Proteins in extracellular vesicles from resting human CD4+ T cells [1-334 of 1004]

Helper (CD4+) T cells were isolated from the blood of healthy donors and kept unstimulated. They were then cultured in serum-free medium for two days. Vesicles released into the medium were cleared of cells and debris, concentrated and purified by size-exclusion chromatography before proteomic analysis.

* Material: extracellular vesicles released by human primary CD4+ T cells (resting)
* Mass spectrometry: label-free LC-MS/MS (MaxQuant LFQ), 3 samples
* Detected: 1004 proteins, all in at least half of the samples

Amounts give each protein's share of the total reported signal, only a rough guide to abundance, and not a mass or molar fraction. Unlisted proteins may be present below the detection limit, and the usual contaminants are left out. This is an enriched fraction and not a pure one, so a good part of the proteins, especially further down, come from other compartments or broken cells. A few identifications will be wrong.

Rank,Gene,Protein,Share (%),Usual location
1,ACTG1,Actin gamma 1,13,
2,MSN,Moesin,4.1,cell membrane and cytoplasm
3,ANXA6,Annexin A6,3.1,cytoplasm and melanosome
4,HLA-A,"HLA class I histocompatibility antigen, A alpha chain",2.2,cell membrane and endoplasmic reticulum
5,GAPDH,Glyceraldehyde-3-phosphate dehydrogenase,2.2,cytoplasm and cytosol
6,MYH9,Myosin-9,1.9,cytoplasm and cytoskeleton
7,PTPRC,Receptor-type tyrosine-protein phosphatase C,1.8,cell membrane and membrane raft
8,H4C1,Histone H4,1.6,nucleus and chromosome
9,PKM,Pyruvate kinase PKM,1.5,cytoplasm and nucleus
10,B2M,Beta-2-microglobulin,1.4,secreted and cell surface
11,HLA-B,"HLA class I histocompatibility antigen, B alpha chain",1.2,cell membrane and endoplasmic reticulum
12,H2BC13/H2BC14/H2BC15/…,Histone H2B type 1-L,1.2,nucleus and chromosome
13,CORO1A,Coronin-1A,1.2,cytoplasm and cytoskeleton
14,CFL1,Cofilin-1,1.1,nucleus and cytoplasm
15,TUBA1B,Tubulin alpha-1B chain,1.1,cytoplasm and cytoskeleton
16,LCP1,Plastin-2,1.1,cytoplasm and cytoskeleton
17,ENO1,Alpha-enolase,1.1,cytoplasm and cell membrane
18,EZR,Ezrin,1,apical cell membrane and cell projection
19,GNAI2,Guanine nucleotide-binding protein G(i) subunit alpha-2,1,cytoplasm and cytoskeleton
20,ANXA2/ANXA2P2,Annexin A2,0.92,secreted and extracellular space
21,HSP90AB1,Heat shock protein HSP 90-beta,0.92,cytoplasm and melanosome
22,HSPA8,Heat shock cognate 71 kDa protein,0.9,cytoplasm and melanosome
23,EEF1A1/EEF1A1P5,Elongation factor 1-alpha 1,0.89,cytoplasm and nucleus
24,ANXA1,Annexin A1,0.84,nucleus and cytoplasm
25,H2AC18/H2AC20,Histone H2A type 2-A,0.81,nucleus and chromosome
26,CLIC1,Chloride intracellular channel protein 1,0.8,nucleus and cytoplasm
27,YWHAZ,14-3-3 protein zeta/delta,0.77,cytoplasm and melanosome
28,H3C15,Histone H3.2,0.71,nucleus and chromosome
29,ACTC1/ACTG2/ACTA2/…,"Actin, alpha cardiac muscle 1",0.69,cytoplasm and cytoskeleton
30,PFN1,Profilin-1,0.58,cytoplasm and cytoskeleton
31,MYO1G,Unconventional myosin-Ig,0.58,cell membrane and cell projection
32,GNB1,Guanine nucleotide-binding protein G(I)/G(S)/G(T) subunit beta-1,0.57,
33,FLNA,Filamin-A,0.57,cytoplasm and cell cortex
34,EHD1,EH domain-containing protein 1,0.56,recycling endosome membrane and early endosome membrane
35,CALM3/CALM2/CALM1,Calmodulin-3,0.55,cytoplasm and cytoskeleton
36,TUBB4B,Tubulin beta-4B chain,0.54,cytoplasm and cytoskeleton
37,CLTC,Clathrin heavy chain 1,0.53,cytoplasmic vesicle membrane and membrane
38,PGK1,Phosphoglycerate kinase 1,0.52,cytoplasm and cytosol
39,ALDOA,Fructose-bisphosphate aldolase A,0.51,cytoplasm and myofibril
40,EEF2,Elongation factor 2,0.51,cytoplasm and nucleus
41,CD44,CD44 antigen,0.5,cell membrane and cell projection
42,RAP1B,Ras-related protein Rap-1b,0.5,cell membrane and cytoplasm
43,WDR1,WD repeat-containing protein 1,0.49,cytoplasm and cytoskeleton
44,ITGB2,Integrin beta-2,0.47,cell membrane and membrane raft
45,NHERF1,Na(+)/H(+) exchange regulatory cofactor NHE-RF1,0.45,cytoplasm and apical cell membrane
46,HLA-DRA,"HLA class II histocompatibility antigen, DR alpha chain",0.44,cell membrane and endoplasmic reticulum
47,ARHGDIB,Rho GDP-dissociation inhibitor 2,0.43,cytoplasm and cytosol
48,HLA-DRB1,"HLA class II histocompatibility antigen, DRB1 beta chain",0.43,cell membrane and endoplasmic reticulum
49,ITGAL,Integrin alpha-L,0.42,cell membrane
50,ACTR3,Actin-related protein 3,0.42,cytoplasm and cytoskeleton
51,PPIA,Peptidyl-prolyl cis-trans isomerase A,0.42,cytoplasm and secreted
52,FASN,Fatty acid synthase,0.42,cytoplasm and melanosome
53,PTPN6,Tyrosine-protein phosphatase non-receptor type 6,0.4,cytoplasm and nucleus
54,VIM,Vimentin,0.37,cytoplasm and cytoskeleton
55,RAC2,Ras-related C3 botulinum toxin substrate 2,0.37,cytoplasm
56,TLN1,Talin-1,0.36,cell projection and ruffle membrane
57,IQGAP1,Ras GTPase-activating-like protein IQGAP1,0.34,cell membrane and nucleus
58,RHOA,Transforming protein RhoA,0.34,cell membrane and cytoplasm
59,STAT1,Signal transducer and activator of transcription 1-alpha/beta,0.33,cytoplasm and nucleus
60,ACTN4,Alpha-actinin-4,0.32,nucleus and cytoplasm
61,TPM3,Tropomyosin 3,0.31,
62,CD53,Leukocyte surface antigen CD53,0.3,cell membrane and cell junction
63,RAN,GTP-binding nuclear protein Ran,0.3,nucleus and cytoplasm
64,LDHA,L-lactate dehydrogenase A chain,0.3,cytoplasm
65,CAP1,Adenylyl cyclase-associated protein 1,0.29,cell membrane
66,ATP1A1,Sodium/potassium-transporting ATPase subunit alpha-1,0.28,cell membrane and basolateral cell membrane
67,ITGA4,Integrin alpha-4,0.28,membrane
68,H1-2,Histone H1.2,0.28,nucleus and chromosome
69,RACK1,Small ribosomal subunit protein RACK1,0.28,cell membrane and cytoplasm
70,LCK,Tyrosine-protein kinase Lck,0.28,cell membrane and cytoplasm
71,MVP,Major vault protein,0.27,cytoplasm and nucleus
72,CD82,CD82 antigen,0.26,cell membrane and cytoplasmic vesicle
73,MS4A1,B-lymphocyte antigen CD20,0.26,cell membrane
74,RPSA,Small ribosomal subunit protein uS2,0.26,cell membrane and cytoplasm
75,TUBB,Tubulin beta chain,0.26,cytoplasm and cytoskeleton
76,MIF,Macrophage migration inhibitory factor,0.26,secreted and cytoplasm
77,YWHAB,14-3-3 protein beta/alpha,0.25,cytoplasm and melanosome
78,ANXA5,Annexin A5,0.24,
79,NUMA1,Nuclear mitotic apparatus protein 1,0.24,nucleus and nucleoplasm
80,ACTR2,Actin-related protein 2,0.23,cytoplasm and cytoskeleton
81,LDHB,L-lactate dehydrogenase B chain,0.22,cytoplasm and mitochondrion
82,HSP90AA1,Heat shock protein HSP 90-alpha,0.21,nucleus and cytoplasm
83,GDI2,Rab GDP dissociation inhibitor beta,0.21,cytoplasm and membrane
84,MX1,Interferon-induced GTP-binding protein Mx1,0.21,cytoplasm and endoplasmic reticulum
85,TPI1,Triosephosphate isomerase,0.21,cytoplasm
86,HLA-C,"HLA class I histocompatibility antigen, C alpha chain",0.2,cell membrane and endoplasmic reticulum
87,RPS27A,Ubiquitin-ribosomal protein eS31 fusion protein,0.2,cytoplasm and nucleus
88,EIF4A1,Eukaryotic initiation factor 4A-I,0.2,cytoplasm and perinuclear region
89,SLC3A2,Amino acid transporter heavy chain SLC3A2,0.2,apical cell membrane and cell membrane
90,CDC42,Cell division control protein 42 homolog,0.2,cell membrane and cytoplasm
91,CD3E,T-cell surface glycoprotein CD3 epsilon chain,0.2,cell membrane
92,FERMT3,Fermitin family homolog 3,0.19,cell projection and podosome
93,ARPC1B,Actin-related protein 2/3 complex subunit 1B,0.19,cytoplasm and cytoskeleton
94,DHX9,ATP-dependent RNA helicase A,0.19,nucleus and nucleoplasm
95,CD5,T-cell surface glycoprotein CD5,0.19,cell membrane
96,CCT8,T-complex protein 1 subunit theta,0.19,cytoplasm and cytoskeleton
97,ARF1,ADP-ribosylation factor 1,0.18,Golgi and synapse
98,TCP1,T-complex protein 1 subunit alpha,0.18,cytoplasm and cytosol
99,RPS3,Small ribosomal subunit protein uS3,0.18,cytoplasm and nucleus
100,HLA-DQB1,"HLA class II histocompatibility antigen, DQ beta 1 chain",0.18,cell membrane and endoplasmic reticulum
101,CCT2,T-complex protein 1 subunit beta,0.17,cytoplasm
102,CAPZA1,F-actin-capping protein subunit alpha-1,0.17,cytoplasm and cytoskeleton
103,ARPC2,Actin-related protein 2/3 complex subunit 2,0.17,cytoplasm and cytoskeleton
104,BASP1,Brain acid soluble protein 1,0.17,cell membrane and cell projection
105,CCT3,T-complex protein 1 subunit gamma,0.17,cytoplasm
106,EIF3L,Eukaryotic translation initiation factor 3 subunit L,0.17,cytoplasm
107,UBA1,Ubiquitin-like modifier-activating enzyme 1,0.16,cytoplasm and mitochondrion
108,CCT5,T-complex protein 1 subunit epsilon,0.16,cytoplasm and cytoskeleton
109,MYL6,Myosin light chain 6,0.16,
110,CD247,T-cell surface glycoprotein CD3 zeta chain,0.16,cell membrane
111,RHOG,Rho-related GTP-binding protein RhoG,0.15,cell membrane
112,RPS4X,"Small ribosomal subunit protein eS4, X isoform",0.15,cytoplasm and nucleus
113,CD48,CD48 antigen,0.15,cell membrane and membrane raft
114,PGAM1,Phosphoglycerate mutase 1,0.15,
115,SPN,Leukosialin,0.15,membrane and cell projection
116,PRDX1,Peroxiredoxin-1,0.15,cytoplasm and melanosome
117,RPS18,Small ribosomal subunit protein uS13,0.15,cytoplasm
118,CD81,CD81 antigen,0.15,cell membrane and basolateral cell membrane
119,ARPC4,Actin-related protein 2/3 complex subunit 4,0.14,cytoplasm and cytoskeleton
120,ANXA11,Annexin A11,0.14,cytoplasm and melanosome
121,IQGAP2,Ras GTPase-activating-like protein IQGAP2,0.14,
122,CCT6A,T-complex protein 1 subunit zeta,0.14,cytoplasm
123,STK10,Serine/threonine-protein kinase 10,0.14,cell membrane
124,TFRC,Transferrin receptor protein 1,0.14,cell membrane and melanosome
125,LGALS3BP,Galectin-3-binding protein,0.13,secreted and extracellular space
126,WARS1,"Tryptophan--tRNA ligase, cytoplasmic",0.13,cytoplasm
127,IGLL5/IGLC1,Immunoglobulin lambda-like polypeptide 5,0.13,secreted
128,FSCN1,Fascin,0.12,cytoplasm and cytosol
129,ITGB1,Integrin beta-1,0.12,cell membrane and cell projection
130,CD37,Leukocyte antigen CD37,0.12,cell membrane
131,ICAM3,Intercellular adhesion molecule 3,0.12,membrane
132,VCP,Transitional endoplasmic reticulum ATPase,0.12,cytoplasm and cytosol
133,CYFIP2,Cytoplasmic FMR1-interacting protein 2,0.12,cytoplasm and nucleus
134,HLA-DPA1,"HLA class II histocompatibility antigen, DP alpha 1 chain",0.12,cell membrane and endoplasmic reticulum
135,TAGLN2,Transgelin-2,0.12,
136,RPS9,Small ribosomal subunit protein uS4,0.12,cytoplasm and nucleus
137,EEF1G,Elongation factor 1-gamma,0.12,
138,ITGA2B,Integrin alpha-IIb,0.12,membrane
139,SPTAN1,"Spectrin alpha chain, non-erythrocytic 1",0.12,cytoplasm and cytoskeleton
140,EHD4,EH domain-containing protein 4,0.11,early endosome membrane and recycling endosome membrane
141,ADGRE5,Adhesion G protein-coupled receptor E5,0.11,cell membrane and secreted
142,PDCD6IP,Programmed cell death 6-interacting protein,0.11,cytoplasm and cytosol
143,ATIC,Bifunctional purine biosynthesis protein ATIC,0.11,cytoplasm and cytosol
144,CCT4,T-complex protein 1 subunit delta,0.11,cytoplasm and melanosome
145,CAPZB,F-actin-capping protein subunit beta,0.11,
146,PPP1CA,Serine/threonine-protein phosphatase PP1-alpha catalytic subunit,0.11,cytoplasm and nucleus
147,CD2,T-cell surface antigen CD2,0.11,cell membrane
148,CCT7,T-complex protein 1 subunit eta,0.11,cytoplasm
149,CD38,ADP-ribosyl cyclase/cyclic ADP-ribose hydrolase 1,0.11,cell surface and membrane
150,STOM,Stomatin,0.11,cell membrane and cytoplasm
151,GNAI3,Guanine nucleotide-binding protein G(i) subunit alpha-3,0.11,cytoplasm and cell membrane
152,SDCBP,Syntenin-1,0.1,cell junction and focal adhesion
153,RPS8,Small ribosomal subunit protein eS8,0.1,cytoplasm and membrane
154,C16orf54,Transmembrane protein C16orf54,0.1,membrane
155,GNB2,Guanine nucleotide-binding protein G(I)/G(S)/G(T) subunit beta-2,0.1,cytoplasm and perinuclear region
156,DYNC1H1,Cytoplasmic dynein 1 heavy chain 1,0.1,cytoplasm and cytoskeleton
157,RPS2,Small ribosomal subunit protein uS5,0.097,cytoplasm and nucleus
158,RPS3A,Small ribosomal subunit protein eS1,0.095,cytoplasm and nucleus
159,ARHGDIA,Rho GDP-dissociation inhibitor 1,0.095,cytoplasm
160,YWHAQ,14-3-3 protein theta,0.095,cytoplasm
161,ANXA4,Annexin A4,0.095,zymogen granule membrane
162,CD4,T-cell surface glycoprotein CD4,0.095,cell membrane
163,RAB8A,Ras-related protein Rab-8A,0.095,cell membrane and Golgi
164,FMNL1,Formin-like protein 1,0.093,cytoplasm and cell membrane
165,RPS11,Small ribosomal subunit protein uS17,0.092,cytoplasm and nucleus
166,SPTBN1,"Spectrin beta chain, non-erythrocytic 1",0.091,cytoplasm and cytoskeleton
167,SEPTIN7,Septin-7,0.089,cytoplasm and chromosome
168,EIF3A,Eukaryotic translation initiation factor 3 subunit A,0.089,cytoplasm
169,SIT1,Signaling threshold-regulating transmembrane adapter 1,0.088,cell membrane
170,IGSF8,Immunoglobulin superfamily member 8,0.088,cell membrane
171,CXCR4,C-X-C chemokine receptor type 4,0.087,cell membrane and cell junction
172,GPI,Glucose-6-phosphate isomerase,0.086,cytoplasm and secreted
173,ARPC3,Actin-related protein 2/3 complex subunit 3,0.084,cytoplasm and cytoskeleton
174,RFTN1,Raftlin,0.083,cell membrane and cytoplasm
175,BSG,Basigin,0.082,melanosome and cell membrane
176,DARS1,"Aspartate--tRNA ligase, cytoplasmic",0.082,cytoplasm and cytosol
177,XRCC6,X-ray repair cross-complementing protein 6,0.081,nucleus and chromosome
178,SELPLG,P-selectin glycoprotein ligand 1,0.081,membrane
179,CD3D,T-cell surface glycoprotein CD3 delta chain,0.08,cell membrane
180,HSPA1B/HSPA1A,Heat shock 70 kDa protein 1B,0.08,cytoplasm and cytoskeleton
181,BST2,Bone marrow stromal antigen 2,0.08,Golgi and cell membrane
182,ACTN1,Alpha-actinin-1,0.079,cytoplasm and cytoskeleton
183,COTL1,Coactosin-like protein,0.078,cytoplasm and cytoskeleton
184,YWHAE,14-3-3 protein epsilon,0.078,nucleus and cytoplasm
185,ARF6,ADP-ribosylation factor 6,0.077,cytoplasm and cytosol
186,CD6,T-cell differentiation antigen CD6,0.077,cell membrane and secreted
187,RPL4,Large ribosomal subunit protein uL4,0.077,cytoplasm
188,RPS5,Small ribosomal subunit protein uS7,0.077,cytoplasm and nucleus
189,SLC4A1,Band 3 anion transport protein,0.076,cell membrane and basolateral cell membrane
190,ANXA7,Annexin A7,0.075,
191,PTPRCAP,Protein tyrosine phosphatase receptor type C-associated protein,0.074,membrane
192,LAP3,Cytosol aminopeptidase,0.073,cytoplasm
193,SLC1A4,Neutral amino acid transporter A,0.073,membrane and melanosome
194,LGALS1,Galectin-1,0.072,secreted and extracellular space
195,TRB/TRBC2,T cell receptor beta chain MC.7.G5,0.072,cell membrane
196,RAB11B,Ras-related protein Rab-11B,0.071,recycling endosome membrane and cytoplasmic vesicle
197,KPNB1,Importin subunit beta-1,0.071,cytoplasm and nucleus
198,ICAM1,Intercellular adhesion molecule 1,0.07,membrane
199,TYMP,Thymidine phosphorylase,0.069,
200,TPM4,Tropomyosin alpha-4 chain,0.069,cytoplasm and cytoskeleton
201,RNF213,E3 ubiquitin-protein ligase RNF213,0.069,cytoplasm and cytosol
202,LYN,Tyrosine-protein kinase Lyn,0.069,cell membrane and nucleus
203,SH3BGRL3,SH3 domain-binding glutamic acid-rich-like protein 3,0.068,cytoplasm and cytosol
204,SEPTIN9,Septin-9,0.067,cytoplasm and cytoskeleton
205,CD3G,T-cell surface glycoprotein CD3 gamma chain,0.067,cell membrane
206,EPB41,Protein 4.1,0.067,cytoplasm and cytoskeleton
207,ACLY,ATP-citrate synthase,0.067,cytoplasm and cytosol
208,HLA-DPB1,"HLA class II histocompatibility antigen, DP beta 1 chain",0.067,cell membrane and endoplasmic reticulum
209,COPA,Coatomer subunit alpha,0.066,cytoplasm and Golgi
210,GLIPR2,Golgi-associated plant pathogenesis-related protein 1,0.066,Golgi
211,ADAM10,Disintegrin and metalloproteinase domain-containing protein 10,0.066,cell membrane and Golgi
212,RPS16,Small ribosomal subunit protein uS9,0.066,cytoplasm and nucleus
213,RPS23,Small ribosomal subunit protein uS12,0.065,cytoplasm and cytosol
214,NCKAP1L,Nck-associated protein 1-like,0.065,cell membrane and cytoplasm
215,LSP1,Lymphocyte-specific protein 1,0.065,cell membrane
216,PRPF19,Pre-mRNA-processing factor 19,0.064,nucleus and nucleoplasm
217,SLC1A5,Neutral amino acid transporter B(0),0.063,cell membrane and melanosome
218,RASAL3,RAS protein activator like-3,0.063,cytoplasm and cell cortex
219,H1-5,Histone H1.5,0.062,nucleus and chromosome
220,PAG1,Phosphoprotein associated with glycosphingolipid-enriched microdomains 1,0.062,cell membrane
221,XRCC5,X-ray repair cross-complementing protein 5,0.062,nucleus and nucleolus
222,GSTP1,Glutathione S-transferase P,0.062,cytoplasm and mitochondrion
223,HNRNPA2B1,Heterogeneous nuclear ribonucleoproteins A2/B1,0.061,nucleus and nucleoplasm
224,DEF6,Differentially expressed in FDCP 6 homolog,0.061,cytoplasm and cell membrane
225,RAB5C,Ras-related protein Rab-5C,0.06,cell membrane and early endosome membrane
226,RAB7A,Ras-related protein Rab-7a,0.059,cytoplasmic vesicle and phagosome membrane
227,PSMD2,26S proteasome non-ATPase regulatory subunit 2,0.059,
228,CIB1,Calcium and integrin-binding protein 1,0.059,membrane and cell membrane
229,GNG2,Guanine nucleotide-binding protein G(I)/G(S)/G(O) subunit gamma-2,0.059,cell membrane
230,PSME2,Proteasome activator complex subunit 2,0.059,
231,TPR,Nucleoprotein TPR,0.058,nucleus and nuclear pore complex
232,PSME1,Proteasome activator complex subunit 1,0.058,
233,YWHAG,14-3-3 protein gamma,0.058,cytoplasm and cytosol
234,RPL5,Large ribosomal subunit protein uL18,0.057,cytoplasm and nucleus
235,AHCY,Adenosylhomocysteinase,0.056,cytoplasm and melanosome
236,RPL6,Large ribosomal subunit protein eL6,0.056,cytoplasm and cytosol
237,EIF2S3/EIF2S3B,Eukaryotic translation initiation factor 2 subunit 3,0.056,cytoplasm and cytosol
238,MYL12A/MYL12B/MYL9,Myosin regulatory light chain 12A,0.055,
239,AHNAK,Neuroblast differentiation-associated protein AHNAK,0.055,nucleus
240,MTHFD1,"C-1-tetrahydrofolate synthase, cytoplasmic",0.055,cytoplasm
241,RAB35,Ras-related protein Rab-35,0.055,cell membrane and membrane
242,RPL3,Large ribosomal subunit protein uL3,0.054,nucleus and nucleolus
243,ITGB3,Integrin beta-3,0.054,cell membrane and cell projection
244,MARCKS,Myristoylated alanine-rich C-kinase substrate,0.054,cell membrane and cytoplasm
245,CNP,"2',3'-cyclic-nucleotide 3'-phosphodiesterase",0.054,membrane and melanosome
246,ATP2B4,Plasma membrane calcium-transporting ATPase 4,0.054,cell membrane and cell projection
247,RPL18,Large ribosomal subunit protein eL18,0.053,cytoplasm and cytosol
248,RIPOR2,Rho family-interacting cell polarization regulator 2,0.053,cytoplasm and cytoskeleton
249,PRMT1,Protein arginine N-methyltransferase 1,0.053,nucleus and nucleoplasm
250,HNRNPU,Heterogeneous nuclear ribonucleoprotein U,0.053,nucleus and chromosome
251,RPL7A,Large ribosomal subunit protein eL8,0.053,cytoplasm
252,PEBP1,Phosphatidylethanolamine-binding protein 1,0.052,cytoplasm
253,DOCK8,Dedicator of cytokinesis protein 8,0.052,cytoplasm and cell membrane
254,HLA-DQA1,"HLA class II histocompatibility antigen, DQ alpha 1 chain",0.052,cell membrane and endoplasmic reticulum
255,RAB8B,Ras-related protein Rab-8B,0.052,cell membrane and cytoplasmic vesicle
256,RPS13,Small ribosomal subunit protein uS15,0.05,cytoplasm and nucleus
257,CD99,CD99 antigen,0.049,membrane
258,EIF5A/EIF5AL1,Eukaryotic translation initiation factor 5A-1,0.049,cytoplasm and nucleus
259,DIP2B,Disco-interacting protein 2 homolog B,0.049,cell projection and dendrite
260,RPL15,Large ribosomal subunit protein eL15,0.049,cytoplasm
261,DOCK10,Dedicator of cytokinesis protein 10,0.048,nucleus and cytoplasm
262,RAP2C,Ras-related protein Rap-2c,0.048,cytoplasm and recycling endosome membrane
263,LASP1,LIM and SH3 domain protein 1,0.048,cytoplasm and cell cortex
264,SEPTIN6,Septin-6,0.048,cytoplasm and cytoskeleton
265,ATP1B3,Sodium/potassium-transporting ATPase subunit beta-3,0.047,apical cell membrane and basolateral cell membrane
266,NCL,Nucleolin,0.047,nucleus and nucleolus
267,RPL11,Large ribosomal subunit protein uL5,0.047,nucleus and nucleolus
268,RPLP0/RPLP0P6,Large ribosomal subunit protein uL10,0.047,nucleus and cytoplasm
269,COPB2,Coatomer subunit beta',0.047,cytoplasm and cytosol
270,EIF3C/EIF3CL,Eukaryotic translation initiation factor 3 subunit C,0.046,cytoplasm
271,RPS15A,Small ribosomal subunit protein uS8,0.046,cytoplasm and nucleus
272,NIBAN1,Protein Niban 1,0.046,cytoplasm and membrane
273,IARS1,"Isoleucine--tRNA ligase, cytoplasmic",0.046,cytoplasm and cytosol
274,TSPAN14,Tetraspanin-14,0.045,cell membrane
275,MCM2,DNA replication licensing factor MCM2,0.045,nucleus and chromosome
276,NPM1,Nucleophosmin,0.045,nucleus and nucleolus
277,NME2,Nucleoside diphosphate kinase B,0.045,cytoplasm and cell projection
278,PPP2CA/PPP2CB,Serine/threonine-protein phosphatase 2A catalytic subunit alpha isoform,0.045,cytoplasm and nucleus
279,HNRNPA1/HNRNPA1L2/HNRNPA1L3,Heterogeneous nuclear ribonucleoprotein A1,0.044,nucleus and cytoplasm
280,PDIA3,Protein disulfide-isomerase A3,0.044,endoplasmic reticulum and melanosome
281,YWHAH,14-3-3 protein eta,0.044,
282,GBP1,Guanylate-binding protein 1,0.043,cytoplasmic vesicle membrane and Golgi
283,HNRNPK,Heterogeneous nuclear ribonucleoprotein K,0.043,cytoplasm and nucleus
284,PPP2R1A,Serine/threonine-protein phosphatase 2A 65 kDa regulatory subunit A alpha isoform,0.043,cytoplasm and nucleus
285,VARS1,Valine--tRNA ligase,0.043,
286,EPRS1,Bifunctional glutamate/proline--tRNA ligase,0.042,cytoplasm and cytosol
287,XPO1,Exportin-1,0.042,cytoplasm and nucleus
288,RPLP2,Large ribosomal subunit protein P2,0.042,
289,CD59,CD59 glycoprotein,0.042,cell membrane and secreted
290,TALDO1,Transaldolase,0.042,nucleus and cytoplasm
291,S100A4,Protein S100-A4,0.042,secreted and nucleus
292,DDX5,Probable ATP-dependent RNA helicase DDX5,0.041,nucleus and nucleolus
293,GNAS,Guanine nucleotide-binding protein G(s) subunit alpha isoforms XLas,0.041,cell membrane and apical cell membrane
294,RPL7,Large ribosomal subunit protein uL30,0.041,cytoplasm
295,CAND1,Cullin-associated NEDD8-dissociated protein 1,0.041,cytoplasm and nucleus
296,RPS26/RPS26P11,Small ribosomal subunit protein eS26,0.041,cytoplasm and cytosol
297,RPL9,Large ribosomal subunit protein uL6,0.041,cytoplasm
298,GMFG,Glia maturation factor gamma,0.04,
299,GARS1,Glycine--tRNA ligase,0.04,cytoplasm and cell projection
300,CYRIB,CYFIP-related Rac1 interactor B,0.04,membrane and mitochondrion
301,SARS1,"Serine--tRNA ligase, cytoplasmic",0.04,cytoplasm and nucleus
302,TXN,Thioredoxin,0.04,nucleus and cytoplasm
303,EIF3I,Eukaryotic translation initiation factor 3 subunit I,0.04,cytoplasm
304,AARS1,"Alanine--tRNA ligase, cytoplasmic",0.04,cytoplasm and nucleus
305,ARPC5,Actin-related protein 2/3 complex subunit 5,0.04,cytoplasm and cytoskeleton
306,EIF3F,Eukaryotic translation initiation factor 3 subunit F,0.04,cytoplasm
307,FLOT2,Flotillin-2,0.04,cell membrane and membrane
308,RPL30,Large ribosomal subunit protein eL30,0.04,cytoplasm
309,S100A11,Protein S100-A11,0.039,cytoplasm and nucleus
310,SLC2A3/SLC2A14,"Solute carrier family 2, facilitated glucose transporter member 3",0.039,cell membrane and perikaryon
311,RPL18A,Large ribosomal subunit protein eL20,0.039,cytoplasm
312,RPS6,Small ribosomal subunit protein eS6,0.039,cytoplasm and nucleus
313,HSPA5,Endoplasmic reticulum chaperone BiP,0.039,endoplasmic reticulum and melanosome
314,MARCKSL1,MARCKS-related protein,0.039,cytoplasm and cytoskeleton
315,SLAMF6,SLAM family member 6,0.038,cell membrane
316,JCHAIN,Immunoglobulin J chain,0.038,secreted
317,CAPZA2,F-actin-capping protein subunit alpha-2,0.038,
318,RPL8,Large ribosomal subunit protein uL2,0.038,cytoplasm
319,RPL27,Large ribosomal subunit protein eL27,0.037,cytoplasm and cytosol
320,PSMA7,Proteasome subunit alpha type-7,0.037,cytoplasm and nucleus
321,CALR,Calreticulin,0.037,endoplasmic reticulum and cytoplasm
322,GNG5,Guanine nucleotide-binding protein G(I)/G(S)/G(O) subunit gamma-5,0.037,cell membrane
323,DPP4,Dipeptidyl peptidase 4,0.037,secreted and cell membrane
324,SEPTIN2,Septin-2,0.037,cytoplasm and cytoskeleton
325,NRAS,GTPase NRas,0.037,cell membrane and Golgi
326,RPS14,Small ribosomal subunit protein uS11,0.036,cytoplasm and nucleus
327,GPSM3,G-protein-signaling modulator 3,0.036,cytoplasm
328,VCL,Vinculin,0.036,cell membrane and cell junction
329,PLEC,Plectin,0.036,cytoplasm and cytoskeleton
330,RAB1A,Ras-related protein Rab-1A,0.036,Golgi and endoplasmic reticulum
331,PGD,"6-phosphogluconate dehydrogenase, decarboxylating",0.036,cytoplasm
332,ITGAM,Integrin alpha-M,0.036,cell membrane and membrane raft
333,SLC7A5,Large neutral amino acids transporter small subunit 1,0.036,apical cell membrane and cell membrane
334,TUBA4A,Tubulin alpha-4A chain,0.035,cytoplasm and cytoskeleton

Cortical actin and membrane-linker proteins (actin, moesin, ezrin, coronin-1A, plastin-2) rank highest, together with annexins and the leukocyte phosphatase CD45, which is typical of vesicles budding from the lymphocyte surface. MHC class I chains and beta-2-microglobulin are prominent. HLA-DR chains are also detected, and resting CD4+ T cells express little HLA-DR, so this signal may come from a small activated subset or from co-purified antigen-presenting cells.